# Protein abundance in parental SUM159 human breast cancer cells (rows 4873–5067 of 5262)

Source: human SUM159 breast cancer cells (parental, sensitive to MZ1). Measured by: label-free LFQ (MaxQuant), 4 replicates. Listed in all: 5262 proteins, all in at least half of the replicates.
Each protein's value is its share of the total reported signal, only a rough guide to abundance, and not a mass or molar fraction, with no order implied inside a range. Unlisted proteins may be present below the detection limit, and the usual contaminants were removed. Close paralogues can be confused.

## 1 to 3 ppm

| gene | protein id | name |
| --- | --- | --- |
| ABL1 | P00519 | Tyrosine-protein kinase ABL1 |
| ACTR5 | Q9H9F9 | Actin-related protein 5 |
| ADCY9 | O60503 | Adenylate cyclase type 9 |
| AGO1 | Q9UL18 | Protein argonaute-1 |
| AHDC1 | Q5TGY3 | Transcription factor Gibbin |
| ALG11 | Q2TAA5 | GDP-Man:Man(3)GlcNAc(2)-PP-Dol alpha-1,2-mannosyltransferase |
| AMD1 | P17707 | S-adenosylmethionine decarboxylase proenzyme |
| AMDHD2 | Q9Y303 | N-acetylglucosamine-6-phosphate deacetylase |
| ANKRD54 | Q6NXT1 | Ankyrin repeat domain-containing protein 54 |
| AP4E1 | Q9UPM8 | AP-4 complex subunit epsilon-1 |
| APOBEC3G | Q9HC16 | DNA dC->dU-editing enzyme APOBEC-3G |
| ATP13A3 | Q9H7F0 | Polyamine-transporting ATPase 13A3 |
| ATRN | O75882 | Attractin |
| BAD | Q92934 | Bcl2-associated agonist of cell death |
| BAP1 | Q92560 | Ubiquitin carboxyl-terminal hydrolase BAP1 |
| BCL2L12 | Q9HB09 | Bcl-2-like protein 12 |
| BNIP1 | Q12981 | Vesicle transport protein SEC20 |
| BRAP | Q7Z569 | BRCA1-associated protein |
| C1GALT1C1 | Q96EU7 | C1GALT1-specific chaperone 1 |
| C3orf38 | Q5JPI3 | Uncharacterized protein C3orf38 |
| CAMKK2 | Q96RR4 | Calcium/calmodulin-dependent protein kinase kinase 2 |
| CARD16 | Q5EG05 | Caspase recruitment domain-containing protein 16 |
| CASKIN2 | Q8WXE0 | Caskin-2 |
| CCDC97 | Q96F63 | Coiled-coil domain-containing protein 97 |
| CCN2 | P29279 | CCN family member 2 |
| CCNDBP1 | O95273 | Cyclin-D1-binding protein 1 |
| CDC42EP3 | Q9UKI2 | Cdc42 effector protein 3 |
| CLEC3B | P05452 | Tetranectin |
| CLN3 | Q13286 | Battenin |
| CNNM3 | Q8NE01 | Metal transporter CNNM3 |
| CNPY4 | Q8N129 | Protein canopy homolog 4 |
| CRCP | O75575 | DNA-directed RNA polymerase III subunit RPC9 |
| CSNK1G3/CSNK1G2 | Q9Y6M4 | Casein kinase I isoform gamma-3 |
| CUX1 | P39880 | Homeobox protein cut-like 1 |
| DCAF11 | Q8TEB1 | DDB1- and CUL4-associated factor 11 |
| DCAF16 | Q9NXF7 | DDB1- and CUL4-associated factor 16 |
| DCBLD2 | Q96PD2 | Discoidin, CUB and LCCL domain-containing protein 2 |
| DCP1B | Q8IZD4 | mRNA-decapping enzyme 1B |
| DCUN1D3 | Q8IWE4 | DCN1-like protein 3 |
| DESI2 | Q9BSY9 | Deubiquitinase DESI2 |
| DFFB | O76075 | DNA fragmentation factor subunit beta |
| DIAPH3 | Q9NSV4 | Protein diaphanous homolog 3 |
| DNAAF2 | Q9NVR5 | Protein kintoun |
| DNAJB14 | Q8TBM8 | DnaJ homolog subfamily B member 14 |
| DPCD | Q9BVM2 | Protein DPCD |
| DSE | Q9UL01 | Dermatan-sulfate epimerase |
| DTX2 | Q86UW9 | Probable E3 ubiquitin-protein ligase DTX2 |
| EMC4 | Q5J8M3 | ER membrane protein complex subunit 4 |
| EP300 | Q09472 | Histone acetyltransferase p300 |
| ERCC1 | P07992 | DNA excision repair protein ERCC-1 |
| ETS1 | P14921 | Protein C-ets-1 |
| FAHD2B | Q6P2I3 | Oxaloacetate tautomerase FAHD2B, mitochondrial |
| FAM118B | Q9BPY3 | Protein FAM118B |
| FAM83D | Q9H4H8 | Protein FAM83D |
| FASTKD3 | Q14CZ7 | FAST kinase domain-containing protein 3, mitochondrial |
| FBXL12 | Q9NXK8 | F-box/LRR-repeat protein 12 |
| FCHO2 | Q0JRZ9 | F-BAR domain only protein 2 |
| FHL1 | Q13642 | Four and a half LIM domains protein 1 |
| FOXJ3 | Q9UPW0 | Forkhead box protein J3 |
| GCA | P28676 | Grancalcin |
| GGA3 | Q9NZ52 | ADP-ribosylation factor-binding protein GGA3 |
| GJA1 | P17302 | Gap junction alpha-1 protein |
| GPR89B/GPR89A | P0CG08 | Golgi pH regulator B |
| GRAMD2B | Q96HH9 | GRAM domain-containing protein 2B |
| GTSE1 | Q9NYZ3 | G2 and S phase-expressed protein 1 |
| GXYLT1 | Q4G148 | Glucoside xylosyltransferase 1 |
| HAUS3 | Q68CZ6 | HAUS augmin-like complex subunit 3 |
| HAUS8 | Q9BT25 | HAUS augmin-like complex subunit 8 |
| HDAC3 | O15379 | Histone deacetylase 3 |
| HLA-F | P30511 | HLA class I histocompatibility antigen, alpha chain F |
| HMG20B | Q9P0W2 | SWI/SNF-related matrix-associated actin-dependent regulator of chromatin subfamily E member 1-related |
| HS2ST1 | Q7LGA3 | Heparan sulfate 2-O-sulfotransferase 1 |
| HSD17B7 | P56937 | 3-keto-steroid reductase/17-beta-hydroxysteroid dehydrogenase 7 |
| HSF1 | Q00613 | Heat shock factor protein 1 |
| HSPA12A | O43301 | Heat shock 70 kDa protein 12A |
| IFT20 | Q8IY31 | Intraflagellar transport protein 20 homolog |
| IFT22 | Q9H7X7 | Intraflagellar transport protein 22 homolog |
| IFT46 | Q9NQC8 | Intraflagellar transport protein 46 homolog |
| INPP4B | O15327 | Inositol polyphosphate 4-phosphatase type II |
| IPO13 | O94829 | Importin-13 |
| KDM4B | O94953 | Lysine-specific demethylase 4B |
| KIAA0319L | Q8IZA0 | Dyslexia-associated protein KIAA0319-like protein |
| KIAA1191 | Q96A73 | Putative monooxygenase p33MONOX |
| KIF16B | Q96L93 | Kinesin-like protein KIF16B |
| KLHL11 | Q9NVR0 | Kelch-like protein 11 |
| KMT2A | Q03164 | Histone-lysine N-methyltransferase 2A |
| KNL1 | Q8NG31 | Outer kinetochore KNL1 complex subunit KNL1 |
| LAMTOR2 | Q9Y2Q5 | Ragulator complex protein LAMTOR2 |
| LARP1B | Q659C4 | La-related protein 1B |
| LGMN | Q99538 | Legumain |
| LMBRD2 | Q68DH5 | G-protein coupled receptor-associated protein LMBRD2 |
| LRIF1 | Q5T3J3 | Ligand-dependent nuclear receptor-interacting factor 1 |
| LRRFIP2 | Q9Y608 | Leucine-rich repeat flightless-interacting protein 2 |
| MAFG | O15525 | Transcription factor MafG |
| MAP3K2/MAP3K3 | Q9Y2U5 | Mitogen-activated protein kinase kinase kinase 2 |
| MAP4K3 | Q8IVH8 | Mitogen-activated protein kinase kinase kinase kinase 3 |
| MARK3 | P27448 | MAP/microtubule affinity-regulating kinase 3 |
| MAU2 | Q9Y6X3 | MAU2 chromatid cohesion factor homolog |
| MED10 | Q9BTT4 | Mediator of RNA polymerase II transcription subunit 10 |
| MED17 | Q9NVC6 | Mediator of RNA polymerase II transcription subunit 17 |
| METTL14 | Q9HCE5 | N(6)-adenosine-methyltransferase non-catalytic subunit METTL14 |
| METTL2B | Q6P1Q9 | tRNA N(3)-cytidine methyltransferase METTL2B |
| MGLL | Q99685 | Monoglyceride lipase |
| MIER1 | Q8N108 | Mesoderm induction early response protein 1 |
| MINDY3 | Q9H8M7 | Ubiquitin carboxyl-terminal hydrolase MINDY-3 |
| MINK1 | Q8N4C8 | Misshapen-like kinase 1 |
| MTMR3 | Q13615 | Phosphatidylinositol-3,5-bisphosphate 3-phosphatase MTMR3 |
| MTSS2 | Q765P7 | Protein MTSS 2 |
| MYO5A | Q9Y4I1 | Unconventional myosin-Va |
| NAA40 | Q86UY6 | N-alpha-acetyltransferase 40 |
| NADSYN1 | Q6IA69 | Glutamine-dependent NAD(+) synthetase |
| NIPA1 | Q7RTP0 | Magnesium transporter NIPA1 |
| NME6 | O75414 | Nucleoside diphosphate kinase 6 |
| NOCT | Q9UK39 | Nocturnin |
| NOL8 | Q76FK4 | Nucleolar protein 8 |
| NUDT11/NUDT10 | Q96G61 | Diphosphoinositol polyphosphate phosphohydrolase 3-beta |
| NUDT15 | Q9NV35 | Nucleotide triphosphate diphosphatase NUDT15 |
| OCC1 | Q8TAD7 | Overexpressed in colon carcinoma 1 protein |
| PANX1 | Q96RD7 | Pannexin-1 |
| PARG | Q86W56 | Poly(ADP-ribose) glycohydrolase |
| PARP12 | Q9H0J9 | Protein mono-ADP-ribosyltransferase PARP12 |
| PARS2 | Q7L3T8 | Probable proline--tRNA ligase, mitochondrial |
| PCOLCE | Q15113 | Procollagen C-endopeptidase enhancer 1 |
| PEX1 | O43933 | Peroxisomal ATPase PEX1 |
| PGPEP1 | Q9NXJ5 | Pyroglutamyl-peptidase 1 |
| PIAS1 | O75925 | E3 SUMO-protein ligase PIAS1 |
| PIGO | Q8TEQ8 | GPI ethanolamine phosphate transferase 3, catalytic subunit |
| PIKFYVE | Q9Y2I7 | 1-phosphatidylinositol 3-phosphate 5-kinase |
| PKD2 | Q13563 | Polycystin-2 |
| POLR2I | P36954 | DNA-directed RNA polymerase II subunit RPB9 |
| POSTN | Q15063 | Periostin |
| PRKD3/PRKD1 | O94806 | Serine/threonine-protein kinase D3 |
| PROSER1 | Q86XN7 | Proline and serine-rich protein 1 |
| PSEN1 | P49768 | Presenilin-1 |
| PSMB10 | P40306 | Proteasome subunit beta type-10 |
| PTPMT1 | Q8WUK0 | Phosphatidylglycerophosphatase and protein-tyrosine phosphatase 1 |
| PTPRA | P18433 | Receptor-type tyrosine-protein phosphatase alpha |
| PUM2 | Q8TB72 | Pumilio homolog 2 |
| PUS7L | Q9H0K6 | Pseudouridylate synthase PUS7L |
| RALGPS2 | Q86X27 | Ras-specific guanine nucleotide-releasing factor RalGPS2 |
| RBM47 | A0AV96 | RNA-binding protein 47 |
| RFXAP | O00287 | Regulatory factor X-associated protein |
| RGP1 | Q92546 | RAB6A-GEF complex partner protein 2 |
| RNF14 | Q9UBS8 | E3 ubiquitin-protein ligase RNF14 |
| RNF25 | Q96BH1 | E3 ubiquitin-protein ligase RNF25 |
| RNF7 | Q9UBF6 | RING-box protein 2 |
| RPTOR | Q8N122 | Regulatory-associated protein of mTOR |
| RRM2B | Q7LG56 | Ribonucleoside-diphosphate reductase subunit M2 B |
| RWDD2B | P57060 | RWD domain-containing protein 2B |
| SDR39U1 | Q9NRG7 | Epimerase family protein SDR39U1 |
| SECISBP2L | Q93073 | Selenocysteine insertion sequence-binding protein 2-like |
| SEMA7A | O75326 | Semaphorin-7A |
| SETX | Q7Z333 | Probable helicase senataxin |
| SKA3 | Q8IX90 | Spindle and kinetochore-associated protein 3 |
| SLITRK6/SLITRK5 | Q9H5Y7 | SLIT and NTRK-like protein 6 |
| SLMAP | Q14BN4 | Sarcolemmal membrane-associated protein |
| SMARCD3 | Q6STE5 | SWI/SNF-related matrix-associated actin-dependent regulator of chromatin subfamily D member 3 |
| SOS1 | Q07889 | Son of sevenless homolog 1 |
| SSH3 | Q8TE77 | Protein phosphatase Slingshot homolog 3 |
| STAG1 | Q8WVM7 | Cohesin subunit SA-1 |
| STK38L | Q9Y2H1 | Serine/threonine-protein kinase 38-like |
| SYF2 | O95926 | Pre-mRNA-splicing factor SYF2 |
| TAB2 | Q9NYJ8 | TGF-beta-activated kinase 1 and MAP3K7-binding protein 2 |
| TAPT1 | Q6NXT6 | Transmembrane anterior posterior transformation protein 1 homolog |
| TBC1D2B | Q9UPU7 | TBC1 domain family member 2B |
| TBC1D4 | O60343 | TBC1 domain family member 4 |
| THAP11 | Q96EK4 | THAP domain-containing protein 11 |
| THTPA | Q9BU02 | Thiamine-triphosphatase |
| TLN2 | Q9Y4G6 | Talin-2 |
| TMEM201 | Q5SNT2 | Transmembrane protein 201 |
| TP53BP2 | Q13625 | Apoptosis-stimulating of p53 protein 2 |
| TTPAL | Q9BTX7 | Alpha-tocopherol transfer protein-like |
| TUBGCP4 | Q9UGJ1 | Gamma-tubulin complex component 4 |
| TUT7 | Q5VYS8 | Terminal uridylyltransferase 7 |
| TXNRD2 | Q9NNW7 | Thioredoxin reductase 2, mitochondrial |
| UBAC2 | Q8NBM4 | Ubiquitin-associated domain-containing protein 2 |
| UBL3 | O95164 | Ubiquitin-like protein 3 |
| UBTD1/UBTD2 | Q9HAC8 | Ubiquitin domain-containing protein 1 |
| UMAD1 | C9J7I0 | UBAP1-MVB12-associated (UMA)-domain containing protein 1 |
| USP22 | Q9UPT9 | Ubiquitin carboxyl-terminal hydrolase 22 |
| USP32 | Q8NFA0 | Ubiquitin carboxyl-terminal hydrolase 32 |
| USP33 | Q8TEY7 | Ubiquitin carboxyl-terminal hydrolase 33 |
| USP34 | Q70CQ2 | Ubiquitin carboxyl-terminal hydrolase 34 |
| WASF1 | Q92558 | Actin-binding protein WASF1 |
| WDSUB1 | Q8N9V3 | WD repeat, SAM and U-box domain-containing protein 1 |
| WWP2 | O00308 | NEDD4-like E3 ubiquitin-protein ligase WWP2 |
| XDH | P47989 | Xanthine dehydrogenase/oxidase |
| YJU2 | Q9BW85 | Splicing factor YJU2 |
| ZC3HAV1L | Q96H79 | Zinc finger CCCH-type antiviral protein 1-like |
| ZGPAT | Q8N5A5 | Zinc finger CCCH-type with G patch domain-containing protein |
| ZMYND11 | Q15326 | Zinc finger MYND domain-containing protein 11 |
| ZNF281 | Q9Y2X9 | Zinc finger protein 281 |
| ZNF318 | Q5VUA4 | Zinc finger protein 318 |
| ZNF687 | Q8N1G0 | Zinc finger protein 687 |
| ZWILCH | Q9H900 | Protein zwilch homolog |